**ATP5F1A – ATP synthase subunit alpha in Equus caballus**

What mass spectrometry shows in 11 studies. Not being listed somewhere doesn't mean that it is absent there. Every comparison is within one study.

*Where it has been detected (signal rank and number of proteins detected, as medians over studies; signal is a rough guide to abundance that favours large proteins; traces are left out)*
- sperm | rank 2 of 190 (2 studies, 2 to 3)
- left ventricle | rank 10 of 2700 (1 study)
- right atrium | rank 12 of 3000 (1 study)
- left atrium | rank 14 of 2800 (2 studies, 12 to 15)
- yolk sac fluid | rank 35 of 660 (1 study)
- common digital extensor tendon | rank 110 of 3800 (1 study)
- dental pulp | rank 57 of 880 (1 study)
- superficial digital flexor tendon | rank 130 of 4600 (1 study)
- endometrium | rank 89 of 2000 (1 study)
- deep digital flexor tendon | rank 140 of 3900 (1 study)
- myofibroblasts | rank 260 of 3200 (1 study)
- articular cartilage | rank 300 of 3000 (1 study)

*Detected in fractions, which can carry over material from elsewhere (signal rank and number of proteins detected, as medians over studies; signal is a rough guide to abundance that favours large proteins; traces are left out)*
- superficial digital flexor tendon, interfascicular matrix | rank 57 of 370 (1 study)
- superficial digital flexor tendon, fascicles | rank 59 of 230 (1 study)